**Mytilus galloprovincialis MGAL_10B016256 – Plastin-3**

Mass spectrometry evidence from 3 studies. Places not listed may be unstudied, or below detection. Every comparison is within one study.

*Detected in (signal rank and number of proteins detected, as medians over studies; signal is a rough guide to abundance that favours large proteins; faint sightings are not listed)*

- hemocytes; #25 of 1100 (1 study)
- gill; #56 of 3600 (1 study)
- oocytes; #750 of 2700 (1 study)